Title: Rattus norvegicus Tspan8 – Tetraspanin

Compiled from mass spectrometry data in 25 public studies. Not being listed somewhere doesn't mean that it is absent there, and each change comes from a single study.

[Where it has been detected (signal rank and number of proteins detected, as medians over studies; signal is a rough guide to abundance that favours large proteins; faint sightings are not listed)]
blood — #82 of 1400 (1 study)
lung — #380 of 7600 (2 studies, 130 to 620)
glomerulus — #670 of 6200 (1 study)
urine — #410 of 1900 (1 study)
kidney tubules — #840 of 5900 (1 study)
colon — #490 of 1800 (1 study)
trigeminal ganglion — #1300 of 4800 (1 study)
heart — #1600 of 5500 (4 studies, 800 to 3700)
submandibular gland — #1600 of 4700 (1 study)
prostate — #1700 of 3900 (1 study)
heart left ventricle — #1700 of 3300 (2 studies, 1600 to 1800)
kidney — #2600 of 6500 (2 studies, 2200 to 2900)
right ventricle — #2600 of 5300 (1 study)
left ventricle — #2600 of 5400 (1 study)
right atrium — #2700 of 5700 (1 study)
medial prefrontal cortex — #2500 of 4500 (1 study)
spinal cord — #3100 of 6700 (2 studies, 3100 to 3200)
left atrium — #3000 of 5600 (1 study)
nucleus accumbens — #3400 of 5900 (2 studies, 2600 to 4200)
hippocampus — #4000 of 6800 (2 studies, 3700 to 4300)
frontal cortex — #4100 of 6700 (1 study)
neurointermediate lobe of pituitary — #4500 of 7000 (1 study)

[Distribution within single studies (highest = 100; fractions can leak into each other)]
lung 100, skeletal muscle 24, kidney 21
microvascular fragment spheroids 100, angiotumoroids 17

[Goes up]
angiotumoroid (tumor cells plus microvascular fragments) vs tumor cell spheroid [angiotumoroids of primary rat breast tumor cells co-cultured with adipose-derived microvascular fragments in low-attachment culture vs spheroids of primary rat breast tumor cells grown in low-attachment culture]: quantified only in Angiotumoroid (n=4)

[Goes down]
angiotumoroid (tumor cells plus microvascular fragments) vs microvascular fragment spheroid [angiotumoroids of primary rat breast tumor cells co-cultured with adipose-derived microvascular fragments in low-attachment culture vs spheroids of rat adipose-derived microvascular fragments grown in low-attachment culture]: 5.4-fold (n=4)

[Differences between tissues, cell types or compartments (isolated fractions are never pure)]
lung vs kidney [Rattus norvegicus]: 4.3-fold higher (n=4)